Title: Probable ATP-dependent RNA helicase DHX35 (Dhx35), Rattus norvegicus [A0A0G2JTM6]

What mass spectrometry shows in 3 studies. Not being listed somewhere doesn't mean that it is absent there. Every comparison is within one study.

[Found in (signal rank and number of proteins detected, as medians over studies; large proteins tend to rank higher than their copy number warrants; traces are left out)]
heart primordium | no. 3900 of 7200 (1 study)
spinal cord | no. 4300 of 7100 (1 study)
primitive heart tube | no. 4300 of 7100 (1 study)
INS-1E cells | no. 5700 of 10000 (1 study)

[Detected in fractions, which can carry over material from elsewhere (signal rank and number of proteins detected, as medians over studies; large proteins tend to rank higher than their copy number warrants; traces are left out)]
INS-1E cells, nucleus | no. 2500 of 9300 (1 study)

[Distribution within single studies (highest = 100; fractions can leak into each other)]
fractions of INS-1E cells: nucleus 100, membranes 41, whole 20, cytoplasm 3

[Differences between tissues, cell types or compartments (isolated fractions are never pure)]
cytoplasm vs total lysate, in Rattus norvegicus INS-1E cells: 7.4-fold lower (n=3)
membrane fraction vs total lysate, in Rattus norvegicus INS-1E cells: 1.7-fold higher (n=3)
nucleus vs total lysate, in Rattus norvegicus INS-1E cells: 4.6-fold higher (n=3)